Exonuclease domain-containing protein (TCDM_10211), Trypanosoma cruzi

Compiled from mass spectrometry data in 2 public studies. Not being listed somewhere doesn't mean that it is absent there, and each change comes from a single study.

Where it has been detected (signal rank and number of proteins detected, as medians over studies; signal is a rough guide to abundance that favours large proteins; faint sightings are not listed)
cultured cells  no. 1700 of 3400 (2 studies, 1300 to 2000)

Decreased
metacyclic trypomastigotes vs epimastigotes [Trypanosoma cruzi Sylvio X10 metacyclic trypomastigotes purified from culture vs Trypanosoma cruzi Sylvio X10 epimastigotes from axenic culture]: 5.4-fold (n=4)
amastigotes vs epimastigotes [Trypanosoma cruzi Sylvio X10 amastigotes purified from infected H9-C2 cardiomyocyte cultures vs Trypanosoma cruzi Sylvio X10 epimastigotes from axenic culture]: 3.8-fold (n=4)
cell-derived trypomastigotes vs epimastigotes [Trypanosoma cruzi Sylvio X10 cell culture-derived trypomastigotes from infected H9-C2 cardiomyocyte cultures vs Trypanosoma cruzi Sylvio X10 epimastigotes from axenic culture]: 4.1-fold (n=4)